Subcellular compartment assignments of proteins in human U2OS cells under sorbitol-induced hypertonic stress (rows 1–247 of 495)

Human U2OS osteosarcoma cells were treated with sorbitol for one hour to impose hypertonic stress. They were then separated by sequential fractionation into six subcellular fractions, and each protein was assigned to a compartment from its distribution across the fractions. Hyperosmotic shock shrinks cells and activates stress signaling such as the p38 pathway.

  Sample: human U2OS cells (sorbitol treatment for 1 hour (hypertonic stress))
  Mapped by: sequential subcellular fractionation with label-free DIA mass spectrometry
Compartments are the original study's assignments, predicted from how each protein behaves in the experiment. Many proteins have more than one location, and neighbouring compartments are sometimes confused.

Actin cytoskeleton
Actin, cytoplasmic 1 (ACTB); Beta-actin-like protein 2 (ACTBL2); Alpha-actinin-1 (ACTN1); Actin-related protein 10 (ACTR10); Actin-related protein 2 (ACTR2); Actin-related protein 3 (ACTR3); Actin-related protein 2/3 complex subunit 1B (ARPC1B); Actin-related protein 2/3 complex subunit 2 (ARPC2).
Actin-related protein 2/3 complex subunit 3 (ARPC3); Actin-related protein 2/3 complex subunit 4 (ARPC4); Actin-related protein 2/3 complex subunit 5 (ARPC5); Actin-related protein 2/3 complex subunit 5-like protein (ARPC5L); Adenylyl cyclase-associated protein 1 (CAP1): UniProt gives cell membrane; F-actin-capping protein subunit alpha-1 (CAPZA1); F-actin-capping protein subunit alpha-2 (CAPZA2); F-actin-capping protein subunit beta (CAPZB).
Cofilin-1 (CFL1); Cofilin-2 (CFL2); Coronin-1B (CORO1B); Dynactin subunit 4 (DCTN4); Filamin-B (FLNB); Fascin (FSCN1); LIM and SH3 domain protein 1 (LASP1); Profilin-1 (PFN1).
Talin-2 (TLN2); Tropomodulin-1 (TMOD1); Tropomodulin-3 (TMOD3); Tropomyosin alpha-1 chain (TPM1); Tropomyosin alpha-3 chain (TPM3); Tropomyosin alpha-4 chain (TPM4).

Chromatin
Biorientation of chromosomes in cell division protein 1-like 1 (BOD1L1); Bromodomain-containing protein 4 (BRD4); ATP-dependent RNA helicase DDX18 (DDX18); Histone H1.2 (H1-2); Histone H1.4 (H1-4); High mobility group protein B2 (HMGB2); High mobility group protein B3 (HMGB3); Proliferation marker protein Ki-67 (MKI67); DNA mismatch repair protein Msh2 (MSH2); DNA mismatch repair protein Msh6 (MSH6); Origin recognition complex subunit 3 (ORC3); Telomere-associated protein RIF1 (RIF1); Histone-lysine N-methyltransferase SETD1A (SETD1A); Structural maintenance of chromosomes protein 1A (SMC1A); Structural maintenance of chromosomes protein 2 (SMC2); Structural maintenance of chromosomes protein 3 (SMC3); Structural maintenance of chromosomes protein 4 (SMC4); FACT complex subunit SSRP1 (SSRP1); FACT complex subunit SPT16 (SUPT16H); U3 small nucleolar RNA-associated protein 4 homolog (UTP4).

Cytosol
Alanine--tRNA ligase, cytoplasmic (AARS1); Adenine phosphoribosyltransferase (APRT); Ubiquitin-like-conjugating enzyme ATG3 (ATG3); Cysteine--tRNA ligase, cytoplasmic (CARS1); Carbonyl reductase [NADPH] 1 (CBR1); Hsp90 co-chaperone Cdc37 (CDC37); Cytosolic non-specific dipeptidase (CNDP2); dCTP pyrophosphatase 1 (DCTPP1); 2-(3-amino-3-carboxypropyl)histidine synthase subunit 2 (DPH2); Translation initiation factor eIF2B subunit gamma (EIF2B3); Eukaryotic translation initiation factor 3 subunit J (EIF3J).
Eukaryotic translation initiation factor 5B (EIF5B); Fumarylacetoacetase (FAH); UDP-glucose 4-epimerase (GALE); Galactokinase (GALK1); Trifunctional purine biosynthetic protein adenosine-3 (GART); 1,4-alpha-glucan-branching enzyme (GBE1); Golgi to ER traffic protein 4 homolog (GET4); GDP-L-fucose synthase (GFUS); Lactoylglutathione lyase (GLO1); Glutathione synthetase (GSS); Hypoxanthine-guanine phosphoribosyltransferase (HPRT1).
Heat shock 70 kDa protein 4 (HSPA4); Inositol monophosphatase 1 (IMPA1); S-adenosylmethionine synthase isoform type-2 (MAT2A); Diphosphomevalonate decarboxylase (MVD); N-acetylneuraminate-9-phosphate synthase (NANS); Nardilysin (NRDC): UniProt gives mitochondrion and cell projection; Cytosolic purine 5'-nucleotidase (NT5C2); 5-oxoprolinase (OPLAH); 6-phosphogluconolactonase (PGLS); Phosphoglucomutase-1 (PGM1); Phosphoacetylglucosamine mutase (PGM3).
D-3-phosphoglycerate dehydrogenase (PHGDH); Serine/threonine-protein phosphatase 6 regulatory subunit 1 (PPP6R1); Peroxiredoxin-2 (PRDX2); Ribose-phosphate pyrophosphokinase 1 (PRPS1); Phosphoserine aminotransferase (PSAT1); Serine--tRNA ligase, cytoplasmic (SARS1); Serpin B8 (SERPINB8); Small glutamine-rich tetratricopeptide repeat-containing protein alpha (SGTA); Spermine synthase (SMS); Spermidine synthase (SRM); Transaldolase (TALDO1).
Thymidine phosphorylase (TYMP); NEDD8-conjugating enzyme Ubc12 (UBE2M).

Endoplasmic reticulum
GDP-Man:Man(3)GlcNAc(2)-PP-Dol alpha-1,2-mannosyltransferase (ALG11); Aspartyl/asparaginyl beta-hydroxylase (ASPH); Sarcoplasmic/endoplasmic reticulum calcium ATPase 2 (ATP2A2); Beta-1,3-glucosyltransferase (B3GLCT); Calnexin (CANX); Protein canopy homolog 3 (CNPY3); Procollagen galactosyltransferase 1 (COLGALT1); Lanosterol 14-alpha demethylase (CYP51A1); Dolichyl-diphosphooligosaccharide--protein glycosyltransferase 48 kDa subunit (DDOST); 7-dehydrocholesterol reductase (DHCR7); Dehydrogenase/reductase SDR family member 7B (DHRS7B); ER membrane protein complex subunit 3 (EMC3); Epoxide hydrolase 1 (EPHX1); Endoplasmic reticulum lectin 1 (ERLEC1); Erlin-1 (ERLIN1).
Endoplasmic reticulum metallopeptidase 1 (ERMP1); Endoplasmic reticulum resident protein 29 (ERP29); Endoplasmic reticulum resident protein 44 (ERP44); Peptidyl-prolyl cis-trans isomerase FKBP2 (FKBP2); GPI-anchor transamidase component GPAA1 (GPAA1); GDH/6PGL endoplasmic bifunctional protein (H6PD); Inositol 1,4,5-trisphosphate-gated calcium channel ITPR2 (ITPR2); Protein jagunal homolog 1 (JAGN1); Lysophospholipid acyltransferase LPCAT4 (LPCAT4); Acyl-CoA:lysophosphatidylglycerol acyltransferase 1 (LPGAT1); Lanosterol synthase (LSS); Transport and Golgi organization protein 1 homolog (MIA3); Multiple inositol polyphosphate phosphatase 1 (MINPP1); Mannosyl-oligosaccharide glucosidase (MOGS); Prolyl 4-hydroxylase subunit alpha-2 (P4HA2).
Protein disulfide-isomerase (P4HB); Protein disulfide-isomerase A3 (PDIA3); Protein disulfide-isomerase A4 (PDIA4); GPI-anchor transamidase component PIGS (PIGS); Procollagen-lysine,2-oxoglutarate 5-dioxygenase 1 (PLOD1); Procollagen-lysine,2-oxoglutarate 5-dioxygenase 2 (PLOD2); Multifunctional procollagen lysine hydroxylase and glycosyltransferase LH3 (PLOD3); GDP-fucose protein O-fucosyltransferase 1 (POFUT1); Protein O-glucosyltransferase 3 (POGLUT3); NADPH--cytochrome P450 reductase (POR); Reticulocalbin-1 (RCN1); Retinol dehydrogenase 11 (RDH11); Receptor expression-enhancing protein 6 (REEP6); Dolichyl-diphosphooligosaccharide--protein glycosyltransferase subunit 1 (RPN1); Protein transport protein Sec61 subunit alpha isoform 1 (SEC61A1).
Protein transport protein Sec61 subunit beta (SEC61B); Translocation protein SEC62 (SEC62); Translocation protein SEC63 homolog (SEC63); Serpin H1 (SERPINH1); Sphingosine-1-phosphate lyase 1 (SGPL1); Long-chain fatty acid transport protein 4 (SLC27A4); Signal peptidase complex subunit 2 (SPCS2); Signal peptidase complex subunit 3 (SPCS3); Serine palmitoyltransferase 1 (SPTLC1); Serine palmitoyltransferase 2 (SPTLC2); Signal recognition particle receptor subunit alpha (SRPRA); Translocon-associated protein subunit alpha (SSR1); Dolichyl-diphosphooligosaccharide--protein glycosyltransferase subunit STT3B (STT3B); Transducin beta-like protein 2 (TBL2); Very-long-chain enoyl-CoA reductase (TECR).
Thioredoxin-related transmembrane protein 1 (TMX1); Protein disulfide-isomerase TMX3 (TMX3); Thioredoxin domain-containing protein 12 (TXNDC12); Thioredoxin domain-containing protein 5 (TXNDC5).

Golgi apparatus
Galactosylgalactosylxylosylprotein 3-beta-glucuronosyltransferase 3 (B3GAT3); Golgi-resident adenosine 3',5'-bisphosphate 3'-phosphatase (BPNT2); Alpha-(1,6)-fucosyltransferase (FUT8); Polypeptide N-acetylgalactosaminyltransferase 1 (GALNT1); N-acetylgalactosaminyltransferase 7 (GALNT7); Golgin subfamily A member 5 (GOLGA5); Golgin subfamily B member 1 (GOLGB1); Golgi integral membrane protein 4 (GOLIM4); Heparan sulfate 2-O-sulfotransferase 1 (HS2ST1); Mannosyl-oligosaccharide 1,2-alpha-mannosidase IA (MAN1A1); Mannosyl-oligosaccharide 1,2-alpha-mannosidase IB (MAN1A2); Alpha-mannosidase 2 (MAN2A1); Alpha-1,3-mannosyl-glycoprotein 2-beta-N-acetylglucosaminyltransferase (MGAT1); Alpha-1,6-mannosyl-glycoprotein 2-beta-N-acetylglucosaminyltransferase (MGAT2); Glutaminyl-peptide cyclotransferase-like protein (QPCTL); UDP-glucuronic acid decarboxylase 1 (UXS1).

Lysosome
Arylsulfatase A (ARSA); Lysosomal protective protein (CTSA); Cathepsin B (CTSB); Cathepsin D (CTSD); Deoxyribonuclease-2-alpha (DNASE2); Dipeptidyl peptidase 2 (DPP7); Tissue alpha-L-fucosidase (FUCA1); Lysosomal alpha-glucosidase (GAA); N-acetylgalactosamine-6-sulfatase (GALNS); N-acetylglucosamine-6-sulfatase (GNS); Beta-hexosaminidase subunit alpha (HEXA); Beta-hexosaminidase subunit beta (HEXB); Lysosomal acid lipase/cholesteryl ester hydrolase (LIPA); Alpha-N-acetylgalactosaminidase (NAGA); Prosaposin (PSAP); Lysosome membrane protein 2 (SCARB2); Tripeptidyl-peptidase 1 (TPP1).

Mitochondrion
Alanine--tRNA ligase, mitochondrial (AARS2); Iron-sulfur clusters transporter ABCB7, mitochondrial (ABCB7); 3-ketoacyl-CoA thiolase, mitochondrial (ACAA2); Short/branched chain specific acyl-CoA dehydrogenase, mitochondrial (ACADSB); Acetyl-CoA acetyltransferase, mitochondrial (ACAT1); Aconitate hydratase, mitochondrial (ACO2); Acylglycerol kinase, mitochondrial (AGK); Adenylate kinase 4, mitochondrial (AK4).
Aldehyde dehydrogenase X, mitochondrial (ALDH1B1); Aldehyde dehydrogenase, mitochondrial (ALDH2); Delta-1-pyrroline-5-carboxylate dehydrogenase, mitochondrial (ALDH4A1); ATP synthase F(1) complex subunit gamma, mitochondrial (ATP5F1C); ATP synthase F(1) complex subunit delta, mitochondrial (ATP5F1D); ATP synthase F(0) complex subunit g, mitochondrial (ATP5MG); ATP synthase peripheral stalk subunit d, mitochondrial (ATP5PD); Branched-chain-amino-acid aminotransferase, mitochondrial (BCAT2).
Branched-chain alpha-ketoacid dehydrogenase kinase (BCKDK); ATP-dependent Clp protease proteolytic subunit, mitochondrial (CLPP); Atypical kinase COQ8A, mitochondrial (COQ8A); Ubiquinone biosynthesis protein COQ9, mitochondrial (COQ9); Cytochrome c oxidase subunit 4 isoform 1, mitochondrial (COX4I1); Cytochrome c oxidase subunit 5B, mitochondrial (COX5B); Cytochrome c oxidase subunit 6C (COX6C); Carnitine O-palmitoyltransferase 2, mitochondrial (CPT2).
Citrate synthase, mitochondrial (CS); Cytochrome c1, heme protein, mitochondrial (CYC1); Lipoamide acyltransferase component of branched-chain alpha-keto acid dehydrogenase complex, mitochondrial (DBT); Dihydroorotate dehydrogenase (quinone), mitochondrial (DHODH); Dihydrolipoyllysine-residue acetyltransferase component of pyruvate dehydrogenase complex, mitochondrial (DLAT); Dihydrolipoyl dehydrogenase, mitochondrial (DLD); Enoyl-CoA hydratase, mitochondrial (ECHS1); Enoyl-CoA delta isomerase 1, mitochondrial (ECI1).
Electron transfer flavoprotein subunit alpha, mitochondrial (ETFA); NADPH:adrenodoxin oxidoreductase, mitochondrial (FDXR); Ferrochelatase, mitochondrial (FECH); Glutamate dehydrogenase 1, mitochondrial (GLUD1); Glycerol-3-phosphate dehydrogenase, mitochondrial (GPD2); Trifunctional enzyme subunit alpha, mitochondrial (HADHA); 3-hydroxyisobutyryl-CoA hydrolase, mitochondrial (HIBCH); Isocitrate dehydrogenase [NAD] subunit alpha, mitochondrial (IDH3A).
Isocitrate dehydrogenase [NAD] subunit beta, mitochondrial (IDH3B); Isovaleryl-CoA dehydrogenase, mitochondrial (IVD); Mitochondrial proton/calcium exchanger protein (LETM1); NAD-dependent malic enzyme, mitochondrial (ME2); Methylmalonyl-CoA mutase, mitochondrial (MMUT); Cytochrome c oxidase subunit 2 (MT-CO2); Bifunctional methylenetetrahydrofolate dehydrogenase/cyclohydrolase, mitochondrial (MTHFD2); Translation initiation factor IF-2, mitochondrial (MTIF2).
NAD kinase 2, mitochondrial (NADK2); NADH dehydrogenase [ubiquinone] 1 alpha subcomplex subunit 10, mitochondrial (NDUFA10); NADH dehydrogenase [ubiquinone] 1 beta subcomplex subunit 3 (NDUFB3); NADH dehydrogenase [ubiquinone] iron-sulfur protein 2, mitochondrial (NDUFS2); NADH dehydrogenase [ubiquinone] iron-sulfur protein 7, mitochondrial (NDUFS7); NADH dehydrogenase [ubiquinone] iron-sulfur protein 8, mitochondrial (NDUFS8).

Most assignments match known locations. ER-resident enzymes such as CYP51A1, MOGS and the translocon subunit SSR1 fall in the endoplasmic reticulum, and mitochondrial respiratory and import proteins such as MT-CO2, NDUFV2 and TIMM10 fall in the mitochondrion. Proteasome and ribosome subunits form their own groups. Compartment labels reflect behaviour during fractionation, so the nuclear subdivisions should be read as operational.